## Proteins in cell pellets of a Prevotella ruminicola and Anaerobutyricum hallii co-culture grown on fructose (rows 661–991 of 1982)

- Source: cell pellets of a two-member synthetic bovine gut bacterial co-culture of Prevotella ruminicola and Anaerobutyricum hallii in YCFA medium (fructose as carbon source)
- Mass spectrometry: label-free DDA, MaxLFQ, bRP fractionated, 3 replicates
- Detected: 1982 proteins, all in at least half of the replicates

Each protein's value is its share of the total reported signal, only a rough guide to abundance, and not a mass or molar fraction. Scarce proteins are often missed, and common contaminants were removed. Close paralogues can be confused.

WP_013064206.1 (hypothetical protein): 0.031%; WP_013064615.1 (SDR family oxidoreductase): 0.031%; WP_013065717.1 (DUF4957 domain-containing protein) from Prevotella ruminicola: 0.031%; WP_049769168.1 (insulinase family protein) from Prevotella ruminicola: 0.031%; WP_013065558.1 (lysine--tRNA ligase) from Prevotella ruminicola: 0.031%; WP_041385868.1 (endonuclease) from Prevotella ruminicola: 0.031%; WP_096239890.1 (electron transport complex subunit RsxC) from Anaerobutyricum hallii: 0.031%; WP_013064633.1 (TraB/GumN family protein): 0.031%; WP_096240846.1 (histidine--tRNA ligase) from Anaerobutyricum hallii: 0.031%; WP_096240543.1 (amidohydrolase) from Anaerobutyricum hallii: 0.031%; WP_143040035.1 (hypothetical protein) from Prevotella ruminicola: 0.031%; WP_096238928.1 (sugar kinase): 0.031%; WP_021908347.1 (riboflavin synthase) from Anaerobutyricum hallii: 0.031%; WP_013063381.1 (large-conductance mechanosensitive channel protein MscL): 0.031%; WP_049769215.1 (FMN-binding protein): 0.031%; WP_041386011.1 (M42 family metallopeptidase) from Prevotella ruminicola: 0.031%; WP_096239314.1 (CTP synthase): 0.031%; WP_013065004.1 (gluconate 5-dehydrogenase): 0.031%; WP_096240830.1 (methionine adenosyltransferase): 0.031%; WP_096239064.1 (hypothetical protein) from Anaerobutyricum hallii: 0.031%; WP_021907012.1 (O-acetylhomoserine aminocarboxypropyltransferase/cysteine synthase): 0.031%; WP_013063570.1 (protein phosphatase 2C domain-containing protein) from Prevotella ruminicola: 0.031%.
WP_013064555.1 (carboxylating nicotinate-nucleotide diphosphorylase): 0.031%; WP_013064109.1 (4-hydroxy-tetrahydrodipicolinate synthase): 0.031%; WP_096239445.1 (ACP S-malonyltransferase): 0.03%; WP_096239070.1 (PTS transporter subunit EIIA) from Anaerobutyricum hallii: 0.03%; WP_013064845.1 (UDP-N-acetylmuramoyl-L-alanine--D-glutamate ligase): 0.03%; WP_041385857.1 (DUF4840 domain-containing protein): 0.03%; WP_096238867.1 (formate--tetrahydrofolate ligase): 0.03%; WP_096239518.1 (ribulokinase) from Anaerobutyricum hallii: 0.03%; WP_013063752.1 (stress protein) from Prevotella ruminicola: 0.03%; WP_041386218.1 (polyketide cyclase) from Prevotella ruminicola: 0.03%; WP_013064019.1 (signal peptidase I) from Prevotella ruminicola: 0.03%; WP_013064883.1 (S46 family peptidase) from Prevotella ruminicola: 0.03%; WP_013065081.1 (response regulator transcription factor): 0.03%; WP_143040096.1 (alpha-N-arabinofuranosidase) from Prevotella ruminicola: 0.03%; WP_096240996.1 (glutamine-hydrolyzing GMP synthase) from Anaerobutyricum hallii: 0.03%; WP_013063878.1 (peptide chain release factor 1): 0.03%; WP_041386736.1 (4-hydroxythreonine-4-phosphate dehydrogenase PdxA): 0.03%; WP_013063840.1 (dUTP diphosphatase): 0.03%; WP_013063898.1 (lipoprotein): 0.029%; WP_096239352.1 (bifunctional adenosylcobinamide kinase/adenosylcobinamide-phosphate guanylyltransferase): 0.029%; WP_013063130.1 (M48 family metallopeptidase) from Prevotella ruminicola: 0.029%; WP_021908165.1 (aspartate kinase): 0.029%.
WP_080517211.1 (DUF5115 domain-containing protein) from Prevotella ruminicola: 0.029%; WP_013063973.1 (30S ribosomal protein S12): 0.029%; WP_013064779.1 (pyridoxal 5'-phosphate synthase glutaminase subunit PdxT) from Prevotella ruminicola: 0.029%; WP_013064961.1 (SPFH/Band 7/PHB domain protein): 0.029%; WP_013064404.1 (HD domain-containing protein): 0.029%; WP_041385854.1 (5-dehydro-4-deoxy-D-glucuronate isomerase) from Prevotella ruminicola: 0.029%; WP_096238863.1 (glutamate--tRNA ligase) from Anaerobutyricum hallii: 0.029%; WP_041386744.1 (endonuclease/exonuclease/phosphatase family protein) from Prevotella ruminicola: 0.029%; WP_013065436.1 (aspartate carbamoyltransferase regulatory subunit): 0.029%; WP_096241328.1 (ATP-grasp domain-containing protein): 0.029%; WP_013064398.1 (zinc-binding alcohol dehydrogenase family protein) from Prevotella ruminicola: 0.029%; WP_041386157.1 (DUF4923 family protein): 0.029%; WP_096239069.1 (1-phosphofructokinase) from Anaerobutyricum hallii: 0.028%; WP_013064628.1 (bifunctional phosphopantothenoylcysteine decarboxylase/phosphopantothenate--cysteine ligase CoaBC) from Prevotella ruminicola: 0.028%; WP_096239584.1 (pyridoxal phosphate-dependent aminotransferase) from Anaerobutyricum soehngenii: 0.028%; WP_096239855.1 (aspartate--tRNA ligase): 0.028%; WP_005347536.1 (30S ribosomal protein S17) from Anaerobutyricum hallii: 0.028%; WP_041385626.1 (D-2-hydroxyacid dehydrogenase): 0.028%; WP_013064503.1 (AMP-binding protein): 0.028%; WP_013063099.1 (GntR family transcriptional regulator): 0.028%, seen in 2 of 3; WP_013064710.1 (M18 family aminopeptidase) from Prevotella ruminicola: 0.028%; WP_049769192.1 (hypothetical protein) from Prevotella ruminicola: 0.028%.
WP_013063311.1 (fumarylacetoacetate hydrolase family protein): 0.028%; WP_041386412.1 (TonB-dependent receptor) from Prevotella ruminicola: 0.028%; WP_041385900.1 (nucleoside triphosphate pyrophosphohydrolase) from Prevotella ruminicola: 0.028%; WP_096239118.1 (ABC transporter substrate-binding protein) from Anaerobutyricum hallii: 0.028%; WP_096239400.1 (3-isopropylmalate dehydratase large subunit) from Anaerobutyricum hallii: 0.028%; WP_013065589.1 (6,7-dimethyl-8-ribityllumazine synthase): 0.028%, seen in 2 of 3; WP_013064653.1 (lytic transglycosylase domain-containing protein) from Prevotella ruminicola: 0.028%; WP_096239729.1 (2-hydroxyacyl-CoA dehydratase) from Anaerobutyricum hallii: 0.028%; WP_143040078.1 (family 43 glycosylhydrolase) from Prevotella ruminicola: 0.028%; WP_013063972.1 (glycine cleavage system aminomethyltransferase GcvT): 0.028%; WP_021907615.1 (PFL family protein): 0.028%; WP_013063118.1: 0.028%; WP_013064138.1 (alpha-glucan family phosphorylase) from Prevotella ruminicola: 0.028%; WP_013063291.1 (tRNA (adenosine(37)-N6)-threonylcarbamoyltransferase complex dimerization subunit type 1 TsaB): 0.028%; WP_013063234.1 (F0F1 ATP synthase subunit gamma): 0.028%; WP_013063674.1 (DUF5110 domain-containing protein) from Prevotella ruminicola: 0.028%; WP_013063976.1 (efflux RND transporter periplasmic adaptor subunit) from Prevotella ruminicola: 0.027%; WP_013063552.1 (glycosyl hydrolase family 3) from Prevotella ruminicola: 0.027%; WP_013065248.1 (MaoC family dehydratase): 0.027%; WP_013064325.1 (response regulator transcription factor): 0.027%; WP_013063102.1 (hypothetical protein) from Prevotella ruminicola: 0.027%; WP_041386069.1 (hypothetical protein) from Prevotella ruminicola: 0.027%.
WP_013064730.1 (pyridoxal phosphate-dependent aminotransferase): 0.027%; WP_013065583.1 (hypothetical protein) from Prevotella ruminicola: 0.027%; WP_013065253.1 (aminomethyl-transferring glycine dehydrogenase subunit GcvPA) from Prevotella ruminicola: 0.027%; WP_096241408.1 (hypothetical protein): 0.027%; WP_096241140.1 (F0F1 ATP synthase subunit alpha) from Anaerobutyricum hallii: 0.027%; WP_013063579.1 (hypothetical protein) from Prevotella ruminicola: 0.027%; WP_013063977.1 (formate C-acetyltransferase): 0.027%; WP_013063758.1 (glutamine synthetase) from Prevotella ruminicola: 0.027%; WP_013065337.1 (TolC family protein): 0.027%; WP_013064592.1 (glutamine--fructose-6-phosphate transaminase (isomerizing)) from Prevotella ruminicola: 0.027%; WP_080517203.1 (SusF/SusE family outer membrane protein) from Prevotella ruminicola: 0.027%; WP_013065607.1 (glycosyl hydrolase 43 family protein) from Prevotella ruminicola: 0.027%; WP_013063283.1 (DUF2723 domain-containing protein) from Prevotella ruminicola: 0.027%; WP_013064376.1 (glycoside hydrolase family 97 protein) from Prevotella ruminicola: 0.026%; WP_013065228.1 (amino acid-binding protein): 0.026%; WP_013063637.1 (ROK family protein) from Prevotella ruminicola: 0.026%; WP_013065379.1 (AraC family transcriptional regulator): 0.026%; WP_013064850.1 (tyrosine--tRNA ligase) from Prevotella ruminicola: 0.026%; WP_013065162.1 (methyltransferase) from Prevotella ruminicola: 0.026%; WP_013064249.1 (acetylornithine carbamoyltransferase) from Prevotella ruminicola: 0.026%; WP_041385890.1 (leucine-rich repeat protein) from Prevotella ruminicola: 0.026%; WP_013063560.1 (methionine--tRNA ligase) from Prevotella ruminicola: 0.026%.
WP_041386771.1 (S9 family peptidase) from Prevotella ruminicola: 0.026%; WP_041385992.1 (4-alpha-glucanotransferase) from Prevotella ruminicola: 0.026%; WP_096241417.1 (D-alanine--D-alanine ligase): 0.026%; WP_013064343.1 (ketoacyl-ACP synthase III): 0.026%; WP_096239596.1 (alanine--tRNA ligase) from Anaerobutyricum hallii: 0.026%; WP_143040159.1 (hypothetical protein) from Prevotella ruminicola: 0.026%; WP_013065554.1 (arginine--tRNA ligase): 0.026%; WP_096241576.1 (amidophosphoribosyltransferase): 0.026%; AVO75013.1 (ribosome-associated translation inhibitor RaiA) from Megasphaera elsdenii: 0.026%, seen in 2 of 3; WP_013063553.1 (polysaccharide biosynthesis protein) from Prevotella ruminicola: 0.026%; WP_013063616.1 (STAS domain-containing protein): 0.026%; WP_013064590.1 (Fe-S cluster assembly ATPase SufC): 0.026%; WP_013064891.1 (hypothetical protein): 0.026%; WP_096239005.1 (Asp-tRNA(Asn)/Glu-tRNA(Gln) amidotransferase subunit GatA) from Anaerobutyricum hallii: 0.026%; WP_013063864.1 (RagB/SusD family nutrient uptake outer membrane protein) from Prevotella ruminicola: 0.026%; WP_021906775.1 (citrate/2-methylcitrate synthase) from Anaerobutyricum hallii: 0.026%; WP_021906390.1 (SDR family oxidoreductase): 0.026%; WP_021906200.1 (type III pantothenate kinase): 0.026%; WP_096239089.1 (ABC transporter ATP-binding protein) from Anaerobutyricum hallii: 0.026%; WP_013064879.1 (2-C-methyl-D-erythritol 2,4-cyclodiphosphate synthase) from Prevotella ruminicola: 0.026%; WP_013065229.1 (DUF4494 domain-containing protein) from Prevotella ruminicola: 0.026%; WP_013063464.1 (adenylosuccinate lyase): 0.025%.
WP_013064564.1 (DUF1573 domain-containing protein): 0.025%; SHI12994.1 (UDPglucose 6-dehydrogenase) from Butyrivibrio fibrisolvens: 0.025%; WP_013064070.1 (molecular chaperone DnaJ) from Prevotella ruminicola: 0.025%; WP_013064510.1 (redox-regulated ATPase YchF): 0.025%; WP_096239447.1 (beta-ketoacyl-ACP synthase II): 0.025%; WP_013063255.1 (glutamate synthase large subunit) from Prevotella ruminicola: 0.025%; WP_143010912.1 (hypothetical protein): 0.025%; WP_013064813.1 (DUF4965 domain-containing protein) from Prevotella ruminicola: 0.025%; WP_013063875.1 (thymidine kinase): 0.025%; WP_013064421.1 (hypothetical protein): 0.025%; WP_013065688.1 (LruC domain-containing protein) from Prevotella ruminicola: 0.025%; WP_013063959.1 (indolepyruvate ferredoxin oxidoreductase) from Prevotella ruminicola: 0.025%; WP_013065614.1 (peptide-methionine (S)-S-oxide reductase MsrA) from Prevotella ruminicola: 0.025%; WP_021908178.1 ((d)CMP kinase): 0.025%; WP_096239338.1 (phosphoglucosamine mutase): 0.025%; WP_021907382.1 (carbamoyl phosphate synthase small subunit): 0.025%; CS5B02G496000.1: 0.025%; WP_143040039.1 (SusC/RagA family TonB-linked outer membrane protein) from Prevotella ruminicola: 0.025%; WP_013064940.1 (inositol-3-phosphate synthase) from Prevotella ruminicola: 0.025%; WP_013063851.1 (histidine--tRNA ligase) from Prevotella ruminicola: 0.025%; WP_022170698.1 (ribose-phosphate pyrophosphokinase) from Anaerobutyricum hallii: 0.025%; WP_013063046.1 (aminotransferase class I/II-fold pyridoxal phosphate-dependent enzyme) from Prevotella ruminicola: 0.025%.
WP_013065696.1 (methylmalonyl Co-A mutase-associated GTPase MeaB) from Prevotella ruminicola: 0.025%; WP_143010881.1 (hypothetical protein): 0.025%; WP_096241300.1 (diol dehydratase reactivase subunit alpha) from Anaerobutyricum hallii: 0.025%; WP_041385474.1 (SPFH domain-containing protein) from Prevotella ruminicola: 0.025%; WP_033151081.1 (16S rRNA (uracil(1498)-N(3))-methyltransferase): 0.025%; WP_096241365.1 (leucyl aminopeptidase) from Anaerobutyricum hallii: 0.024%; WP_013063280.1 (anaerobic ribonucleoside-triphosphate reductase): 0.024%; WP_049769224.1 (S41 family peptidase) from Prevotella ruminicola: 0.024%; AVO74427.1 (50S ribosomal protein L22) from Megasphaera elsdenii: 0.024%, seen in 2 of 3; WP_013064128.1 (alpha-L-fucosidase) from Prevotella ruminicola: 0.024%; WP_013064445.1 (hypothetical protein) from Prevotella ruminicola: 0.024%; WP_013065617.1 (peptidase T) from Prevotella ruminicola: 0.024%; WP_013065341.1 (hypothetical protein) from Prevotella ruminicola: 0.024%; WP_021907248.1 (lactaldehyde reductase): 0.024%; AVO74436.1 (30S ribosomal protein S8) from Megasphaera elsdenii: 0.024%, seen in 2 of 3; SHI34919.1 (phosphoenolpyruvate carboxykinase (ATP)) from Butyrivibrio fibrisolvens: 0.024%, seen in 2 of 3; WP_013063729.1 (glycoside hydrolase family 2 protein) from Prevotella ruminicola: 0.024%; WP_013063368.1 (GAF domain-containing protein): 0.024%; WP_021907070.1 (EutN/CcmL family microcompartment protein): 0.024%; WP_096240237.1 (ATP-dependent Clp protease ATP-binding subunit): 0.024%, seen in 2 of 3; WP_013063883.1 (RagB/SusD family nutrient uptake outer membrane protein) from Prevotella ruminicola: 0.024%; WP_013064549.1 (ABC transporter ATP-binding protein): 0.024%.
WP_096240864.1 (hydratase) from Anaerobutyricum hallii: 0.024%; WP_013064499.1 (glutamate synthase subunit beta) from Prevotella ruminicola: 0.023%; WP_148214894.1 (hypothetical protein) from Prevotella ruminicola: 0.023%; WP_013065464.1 (altronate dehydratase) from Prevotella ruminicola: 0.023%; WP_013064691.1 (nitroreductase): 0.023%, seen in 2 of 3; WP_143040020.1 (hypothetical protein) from Prevotella ruminicola: 0.023%; WP_013065691.1 (hypothetical protein) from Prevotella ruminicola: 0.023%; WP_013064494.1 (transcriptional regulator) from Prevotella ruminicola: 0.023%; WP_013063123.1 (DNA cytosine methyltransferase) from Prevotella ruminicola: 0.023%; WP_013063981.1 (VWA domain-containing protein) from Prevotella ruminicola: 0.023%; WP_041386013.1 (hypothetical protein) from Prevotella ruminicola: 0.023%; WP_021907171.1 (ABC transporter ATP-binding protein): 0.023%; WP_041385600.1 (protein kinase) from Prevotella ruminicola: 0.023%; WP_021906139.1 (arginine--tRNA ligase) from Anaerobutyricum hallii: 0.023%; WP_021907603.1 (peptidylprolyl isomerase): 0.023%; WP_021907914.1 (adenylosuccinate lyase) from Anaerobutyricum hallii: 0.023%; WP_143040171.1 (hypothetical protein) from Prevotella ruminicola: 0.023%; etfB (Electron transfer flavoprotein subunit beta) from Megasphaera elsdenii: 0.023%; WP_096240489.1 (glutamine--tRNA ligase/YqeY domain fusion protein) from Anaerobutyricum hallii: 0.023%; WP_049769068.1 (hypothetical protein) from Prevotella ruminicola: 0.023%; WP_096241435.1 (6-phosphofructokinase): 0.023%; WP_013064084.1 (undecaprenyldiphospho-muramoylpentapeptide beta-N-acetylglucosaminyltransferase) from Prevotella ruminicola: 0.023%.
WP_021906592.1 (S1 RNA-binding domain-containing protein): 0.023%; WP_033151381.1 (galactose mutarotase): 0.022%; WP_021907261.1 (3-isopropylmalate dehydrogenase): 0.022%; WP_041386433.1 (histidinol-phosphate aminotransferase family protein) from Prevotella ruminicola: 0.022%; WP_096238924.1 (AMP-binding protein): 0.022%; WP_013065692.1 (PP2C family protein-serine/threonine phosphatase) from Prevotella ruminicola: 0.022%; WP_013063188.1 (bifunctional metallophosphatase/5'-nucleotidase) from Prevotella ruminicola: 0.022%; WP_013065746.1 (DUF1573 domain-containing protein): 0.022%; WP_013063164.1 (tRNA (adenosine(37)-N6)-threonylcarbamoyltransferase complex ATPase subunit type 1 TsaE): 0.022%; WP_013064612.1 (TonB-dependent receptor) from Prevotella ruminicola: 0.022%; WP_013063094.1 (hypothetical protein) from Prevotella ruminicola: 0.022%; WP_041386072.1 (RagB/SusD family nutrient uptake outer membrane protein) from Prevotella ruminicola: 0.022%; WP_021907941.1 (50S ribosomal protein L31): 0.022%; WP_096239187.1 (cobalamin biosynthesis protein CobW) from Anaerobutyricum hallii: 0.022%; WP_013064980.1 (bifunctional 3-deoxy-7-phosphoheptulonate synthase/chorismate mutase type II): 0.022%; WP_013064886.1 (hypothetical protein) from Prevotella ruminicola: 0.022%; WP_013063156.1 (ABC transporter substrate-binding protein) from Prevotella ruminicola: 0.022%; WP_013064531.1 (4-hydroxy-tetrahydrodipicolinate reductase) from Prevotella ruminicola: 0.022%; WP_013063180.1 (pectate lyase) from Prevotella ruminicola: 0.022%; WP_013064919.1 (formate-dependent phosphoribosylglycinamide formyltransferase) from Prevotella ruminicola: 0.022%; WP_096240959.1 (aminoacyl-histidine dipeptidase) from Anaerobutyricum hallii: 0.022%; WP_013063857.1 (DUF4954 family protein): 0.022%.
WP_096240951.1 (valine--tRNA ligase) from Anaerobutyricum hallii: 0.022%; WP_013063718.1 (hypothetical protein): 0.022%; WP_021908167.1 (translation initiation factor IF-3): 0.022%; WP_041385515.1 (signal peptide peptidase SppA) from Prevotella ruminicola: 0.022%; WP_013064926.1 (isoprenyl transferase) from Prevotella ruminicola: 0.022%; WP_013064721.1 (phenylacetate--CoA ligase): 0.022%; WP_096241404.1 (50S ribosomal protein L9) from Anaerobutyricum hallii: 0.022%; WP_013064783.1 (glycosyl hydrolase) from Prevotella ruminicola: 0.022%; WP_021908236.1 (ABC transporter ATP-binding protein): 0.022%; WP_096241390.1 (hypothetical protein) from Anaerobutyricum hallii: 0.022%; WP_096240751.1 (rod shape-determining protein): 0.022%; WP_013065465.1 (ribonuclease Y): 0.022%; WP_013063334.1 (integration host factor subunit beta): 0.021%; WP_041385473.1 (S9 family peptidase) from Prevotella ruminicola: 0.021%; WP_013063683.1 (flavodoxin family protein): 0.021%; WP_096241521.1 (HPr(Ser) kinase/phosphatase) from Anaerobutyricum hallii: 0.021%; WP_013064828.1 (cupin domain-containing protein): 0.021%, seen in 2 of 3; WP_021907850.1 (NADP-dependent malic enzyme): 0.021%; WP_096240967.1 (ATP-dependent metallopeptidase FtsH/Yme1/Tma family protein) from Anaerobutyricum hallii: 0.021%; WP_096238869.1 (aminotransferase class V-fold PLP-dependent enzyme) from Anaerobutyricum hallii: 0.021%; WP_013063051.1 (polysaccharide biosynthesis tyrosine autokinase) from Prevotella ruminicola: 0.021%; WP_013065316.1 (LPS export ABC transporter ATP-binding protein): 0.021%.
WP_013064498.1 (lipase/acylhydrolase): 0.021%; WP_096239006.1 (Asp-tRNA(Asn)/Glu-tRNA(Gln) amidotransferase subunit GatB) from Anaerobutyricum hallii: 0.021%; WP_096241539.1 (UDP-N-acetylmuramoyl-L-alanyl-D-glutamate--2,6-diaminopimelate ligase) from Anaerobutyricum hallii: 0.021%; WP_096239633.1 (aminopeptidase): 0.021%; WP_028907714.1 (PIN domain-containing protein) from Prevotella ruminicola: 0.021%; WP_096240841.1 (NADP-dependent isocitrate dehydrogenase) from Anaerobutyricum hallii: 0.021%; WP_096240735.1 (5-(carboxyamino)imidazole ribonucleotide mutase): 0.021%; WP_013064173.1 (DUF4290 domain-containing protein): 0.021%; WP_091861064.1 (outer membrane protein assembly factor BamA): 0.021%; WP_013064663.1 (glycoside hydrolase family 125 protein) from Prevotella ruminicola: 0.021%; WP_021907797.1 (translational GTPase TypA): 0.021%; WP_096239215.1 (type I 3-dehydroquinate dehydratase) from Anaerobutyricum hallii: 0.021%; WP_096239332.1 (aminotransferase) from Anaerobutyricum hallii: 0.021%; WP_005344024.1 (30S ribosomal protein S6): 0.021%; WP_028908370.1 (outer membrane beta-barrel protein): 0.021%; WP_013064790.1 (2-C-methyl-D-erythritol 4-phosphate cytidylyltransferase) from Prevotella ruminicola: 0.021%; WP_096241216.1 (transketolase) from Anaerobutyricum hallii: 0.021%; WP_013064110.1 (lactate utilization protein) from Prevotella ruminicola: 0.021%; WP_096239525.1 (nickel-dependent lactate racemase) from Anaerobutyricum hallii: 0.021%; WP_013063335.1 (RagB/SusD family nutrient uptake outer membrane protein) from Prevotella ruminicola: 0.021%; AVO75011.1 (outer membrane insertion signal) from Megasphaera elsdenii: 0.021%; WP_013063298.1 (orotidine-5'-phosphate decarboxylase): 0.021%.
WP_096239448.1 (acetyl-CoA carboxylase biotin carboxyl carrier protein) from Anaerobutyricum hallii: 0.021%; WP_096240875.1 (preprotein translocase subunit SecA): 0.02%; WP_013065276.1 (ATP-binding cassette domain-containing protein) from Prevotella ruminicola: 0.02%; WP_021907010.1 (diol dehydratase reactivase subunit alpha) from Anaerobutyricum hallii: 0.02%; WP_013064111.1 (fused gamma-glutamyl-gamma-aminobutyrate hydrolase/peptidase): 0.02%; WP_033150753.1 (UDP-N-acetylmuramoyl-tripeptide--D-alanyl-D-alanine ligase): 0.02%; WP_143040085.1 (DUF5110 domain-containing protein) from Prevotella ruminicola: 0.02%; WP_096241431.1 (CCA tRNA nucleotidyltransferase): 0.02%; WP_033149566.1 (carboxypeptidase-like regulatory domain-containing protein): 0.02%; WP_143040156.1 (FGGY-family carbohydrate kinase) from Prevotella ruminicola: 0.02%; WP_021906723.1 (N-acetyl-gamma-glutamyl-phosphate reductase): 0.02%; WP_013063775.1 (peptidase S41) from Prevotella ruminicola: 0.02%; WP_013064233.1 (aspartate carbamoyltransferase): 0.02%; WP_028907982.1 (porin): 0.02%; WP_013065317.1 (bifunctional methylenetetrahydrofolate dehydrogenase/methenyltetrahydrofolate cyclohydrolase FolD) from Prevotella ruminicola: 0.02%; AVO75295.1 (HU family DNA-binding protein) from Megasphaera elsdenii: 0.02%, seen in 2 of 3; WP_096240386.1 (hypothetical protein) from Anaerobutyricum hallii: 0.02%, seen in 2 of 3; WP_013063313.1 (hypothetical protein) from Prevotella ruminicola: 0.02%; WP_013063665.1 (HIT family protein) from Prevotella ruminicola: 0.02%; WP_143040090.1 (beta-glucosidase) from Prevotella ruminicola: 0.02%; WP_013064051.1 ((d)CMP kinase) from Prevotella ruminicola: 0.02%; WP_091860938.1 (acyl-CoA thioesterase): 0.02%.
WP_013064500.1 (ATP-binding cassette domain-containing protein): 0.02%; WP_033150090.1 (AAA family ATPase): 0.02%; WP_013063706.1 (histidine-type phosphatase) from Prevotella ruminicola: 0.02%; WP_021908005.1 (redox-regulated ATPase YchF): 0.02%; WP_013064912.1 (YhcH/YjgK/YiaL family protein) from Prevotella ruminicola: 0.02%; WP_096239708.1 (O-acetylhomoserine aminocarboxypropyltransferase/cysteine synthase) from Anaerobutyricum hallii: 0.02%; WP_143040081.1 (TolC family protein) from Prevotella ruminicola: 0.02%; WP_041385993.1 (tRNA (adenosine(37)-N6)-dimethylallyltransferase MiaA) from Prevotella ruminicola: 0.02%; WP_013063422.1 (aldo/keto reductase): 0.02%; WP_049769128.1 (DUF4738 domain-containing protein) from Prevotella ruminicola: 0.02%; WP_096241507.1 (YidC/Oxa1 family membrane protein insertase) from Anaerobutyricum hallii: 0.02%; WP_013063470.1 (preprotein translocase subunit YajC) from Prevotella ruminicola: 0.02%; WP_013065678.1 (replicative DNA helicase): 0.02%; WP_096239505.1 (xanthine phosphoribosyltransferase) from Eubacteriaceae bacterium: 0.02%; WP_033151026.1 (DNA helicase RecQ): 0.02%; WP_096239077.1 (pantoate--beta-alanine ligase) from Anaerobutyricum hallii: 0.019%; WP_013065702.1 (sigma-54-dependent Fis family transcriptional regulator) from Prevotella ruminicola: 0.019%; WP_013065499.1 (NADH:ubiquinone reductase (Na(+)-transporting) subunit F) from Prevotella ruminicola: 0.019%; WP_013064516.1 (helix-turn-helix domain-containing protein) from Prevotella ruminicola: 0.019%; WP_096239721.1 (alanine:cation symporter family protein) from Anaerobutyricum hallii: 0.019%; WP_013065634.1 (TolC family protein) from Prevotella ruminicola: 0.019%; WP_013065292.1 (DUF2461 domain-containing protein) from Prevotella ruminicola: 0.019%.
WP_096239021.1 (phenylalanine--tRNA ligase subunit beta) from Anaerobutyricum hallii: 0.019%; WP_041386154.1 (DUF5110 domain-containing protein) from Prevotella ruminicola: 0.019%; WP_013064951.1 (UDP-N-acetylglucosamine 1-carboxyvinyltransferase) from Prevotella ruminicola: 0.019%; WP_021906420.1 (response regulator transcription factor): 0.019%; WP_013063116.1 (tRNA preQ1(34) S-adenosylmethionine ribosyltransferase-isomerase QueA): 0.019%; WP_013063211.1 (aldo/keto reductase): 0.019%; WP_013064201.1 (polyprenyl synthetase family protein) from Prevotella ruminicola: 0.019%; WP_013065143.1 (hypothetical protein) from Prevotella ruminicola: 0.019%; WP_021906758.1 (NADH peroxidase): 0.019%; WP_041386122.1 (esterase) from Prevotella ruminicola: 0.019%; WP_013064435.1 (sugar kinase): 0.019%; AVO74322.1 (phosphate acetyltransferase) from Megasphaera elsdenii: 0.019%; WP_013064420.1 (sigma-70 family RNA polymerase sigma factor): 0.019%; WP_013065553.1 (sensor histidine kinase): 0.019%; WP_013065706.1 (aminotransferase class III-fold pyridoxal phosphate-dependent enzyme): 0.019%; WP_013063816.1 (threonine synthase) from Prevotella ruminicola: 0.019%; CS4B02G069300.1: 0.019%; WP_013064606.1 (Mrp/NBP35 family ATP-binding protein) from Prevotella ruminicola: 0.019%; WP_096240949.1 (hypothetical protein) from Anaerobutyricum hallii: 0.019%; WP_013063610.1 (DUF3987 domain-containing protein) from Prevotella ruminicola: 0.019%; WP_021906195.1 (anaerobic ribonucleoside-triphosphate reductase): 0.019%; WP_013063551.1 (9-O-acetylesterase): 0.019%.
WP_013063867.1 (AMP-binding protein) from Prevotella ruminicola: 0.019%.